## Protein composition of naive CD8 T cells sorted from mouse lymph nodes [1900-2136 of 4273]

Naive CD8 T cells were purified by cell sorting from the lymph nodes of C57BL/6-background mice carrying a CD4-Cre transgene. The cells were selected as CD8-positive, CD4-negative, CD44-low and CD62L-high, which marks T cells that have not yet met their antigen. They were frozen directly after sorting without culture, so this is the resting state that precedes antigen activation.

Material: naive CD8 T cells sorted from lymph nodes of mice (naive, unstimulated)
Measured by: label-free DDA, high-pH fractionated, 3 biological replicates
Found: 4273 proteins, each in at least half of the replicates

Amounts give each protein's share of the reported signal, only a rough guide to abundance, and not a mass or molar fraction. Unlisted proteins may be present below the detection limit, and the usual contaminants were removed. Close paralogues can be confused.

Ppp4c: 40 ppm; Zgpat: 40 ppm; Fsaf1: 40 ppm; Pgm3: 40 ppm; Ly75: 40 ppm; Sar1a: 40 ppm; Trmt2a: 40 ppm; Spout1: 40 ppm; Metap1: 39 ppm; Skic8: 39 ppm; Scaf4: 39 ppm; Tmx1: 39 ppm; Dbr1: 39 ppm; Akap8l: 39 ppm; Tra2a: 39 ppm; Atp11b: 39 ppm; Nup188: 39 ppm; Trim5: 39 ppm; Fis1: 39 ppm.
Nif3l1: 39 ppm; Xpc: 39 ppm; Bud23: 39 ppm; Nom1: 39 ppm; Cntrl: 39 ppm; Tbl1xr1: 39 ppm; Cstb: 39 ppm; Gak: 39 ppm; Aimp2: 39 ppm; Glul: 39 ppm; Letmd1: 39 ppm; Ankrd13a: 39 ppm; Prcc: 39 ppm; Ubr5: 38 ppm; Cyria: 38 ppm; Apool: 38 ppm; Mccc1: 38 ppm; Ythdc1: 38 ppm; Xrn1: 38 ppm.
Zc3hc1: 38 ppm; Kdm3b: 38 ppm; Eif4enif1: 38 ppm; Bcl11b: 38 ppm; Fam98b: 38 ppm; Clns1a: 38 ppm; Phf2: 38 ppm; Ipo9: 38 ppm; Mier1: 38 ppm; Uncharacterized protein C19orf47 homolog (Q8R3Y5): 38 ppm; Mideas: 38 ppm; Znf148: 38 ppm; Clybl: 38 ppm; Ndufv2: 38 ppm; Cryl1: 38 ppm; Scaf8: 38 ppm; Tbcel: 37 ppm; Ak2: 37 ppm; Rfx1: 37 ppm.
Nfu1: 37 ppm; Tle3: 37 ppm; Rab5b: 37 ppm; Eif2b5: 37 ppm; Ech1: 37 ppm; Fabp5: 37 ppm; Suds3: 37 ppm; Erh: 37 ppm; Htt: 37 ppm; Ubxn6: 37 ppm; Dnajb4: 37 ppm; Tmed2: 37 ppm; Strn3: 37 ppm; Acyp1: 37 ppm; Tbcd: 37 ppm; Nosip: 36 ppm; Tmed9: 36 ppm; Mrps35: 36 ppm; Pitpnc1: 36 ppm.
Cd47: 36 ppm; Plcl2: 36 ppm; Pkn1: 36 ppm; Dhx29: 36 ppm; Malt1: 36 ppm; Rer1: 36 ppm; Emd: 36 ppm; Ddx3y: 36 ppm; Man2c1: 36 ppm; Cops5: 36 ppm; Arhgap9: 36 ppm; Nsa2: 36 ppm; Isg15: 36 ppm; Cep135: 36 ppm; Tubb2b: 36 ppm; Wdr18: 36 ppm; Papola: 36 ppm; Wdr26: 36 ppm; Dcaf7: 36 ppm.
Trim21: 36 ppm; Leo1: 36 ppm; Rai1: 36 ppm; Sp3: 36 ppm; Bag1: 36 ppm; Dhrs4: 36 ppm; Yme1l1: 35 ppm; Splicing factor C9orf78 homolog (Q3TQI7): 35 ppm; Pitpnm1: 35 ppm; Gclc: 35 ppm; Pde12: 35 ppm; Rnf114: 35 ppm; Mak16: 35 ppm; Nr2c2: 35 ppm; Prdx5: 35 ppm; Eif1ad: 35 ppm; Mmtag2: 35 ppm; Erp29: 35 ppm; Sh2d1a: 35 ppm.
Psme3ip1: 35 ppm; Mta1: 35 ppm; Ccdc93: 35 ppm; Gbe1: 35 ppm; Mrps5: 35 ppm; Foxp1: 35 ppm; Stap1: 35 ppm; Dus3l: 35 ppm; Smarce1: 35 ppm; Exosc5: 35 ppm; Trmt1l: 35 ppm; Gsdmd: 35 ppm; Ube2m: 35 ppm; Nfatc2: 35 ppm; Tex10: 35 ppm; Smyd5: 35 ppm; Zc3h14: 35 ppm; Otud4: 35 ppm; Ttc38: 34 ppm.
Kat8: 34 ppm; Rnf2: 34 ppm; Vps26a: 34 ppm; Kat6a: 34 ppm; Rab8b: 34 ppm; Ythdf1: 34 ppm; Tmem109: 34 ppm; Osgep: 34 ppm; Tubg1/Tubg2: 34 ppm; Pin4: 34 ppm; Tbc1d10c: 34 ppm; Inpp4b: 34 ppm; Ints1: 34 ppm; Mrpl9: 34 ppm; Trp53i11: 34 ppm; Psmd9: 34 ppm; Lrrc8c: 34 ppm; Wdr70: 34 ppm; Casp6: 34 ppm.
Utrn: 34 ppm; Rps24: 34 ppm; Znf326: 34 ppm; Srbd1: 34 ppm; Ddx24: 34 ppm; Ctsa: 34 ppm; Zzef1: 34 ppm; Chtop: 34 ppm; Cmpk2: 33 ppm; Zcchc17: 33 ppm; Kif2a: 33 ppm; Unc119b: 33 ppm; Rnaseh2b: 33 ppm; Cyld: 33 ppm; Vamp8: 33 ppm; Skic3: 33 ppm; Ets1: 33 ppm; As3mt: 33 ppm; Znf800: 33 ppm.
Mcmbp: 33 ppm; Mccc2: 33 ppm; Gtf2e2: 33 ppm; Trim25: 33 ppm; Prdx4: 33 ppm, detected in 2 of 3; Acot13: 33 ppm; Mad1l1: 33 ppm; Dhrs7: 33 ppm; Rfc1: 33 ppm; Bag5: 33 ppm; Rbm5: 33 ppm; Psmb6: 33 ppm; Eif2b2: 33 ppm; Fam76b: 33 ppm; Rrs1: 33 ppm; Elp2: 33 ppm; Mboat7: 33 ppm; Atad2: 33 ppm; Mphosph8: 33 ppm.
Gigyf2: 33 ppm; Vps72: 32 ppm; Fgd3: 32 ppm; Exosc6: 32 ppm; Mrpl15: 32 ppm; Mcts1: 32 ppm; Strip1: 32 ppm; Rpa2: 32 ppm; Ak3: 32 ppm; Eps15l1: 32 ppm; Cd6: 32 ppm; Abraxas2: 32 ppm; Camk4: 32 ppm; Trappc8: 32 ppm; Nudcd1: 32 ppm; Nelfb: 32 ppm; Txlna: 32 ppm; Tiprl: 32 ppm; Dtx3l: 32 ppm.
Cers2: 32 ppm; Gmppa: 32 ppm; Smc4: 32 ppm; Ubr1: 32 ppm; Lypla2: 32 ppm; Agps: 32 ppm; Nudt5: 32 ppm; Gmfg: 32 ppm; Ptpn7: 32 ppm; Isy1: 32 ppm; Stmn1: 31 ppm; Noc4l: 31 ppm; Ppp1cc: 31 ppm; Vps35l: 31 ppm; Sec23a: 31 ppm; Arf4: 31 ppm; Thoc1: 31 ppm; Dimt1: 31 ppm; Bcl2l13: 31 ppm.
Ndufb7: 31 ppm; Cwf19l2: 31 ppm; Dhrs1: 31 ppm; Ints6: 31 ppm; Rsf1: 31 ppm; Cr1l: 31 ppm; Pag1: 31 ppm; Terf2: 31 ppm; Sec24b: 31 ppm.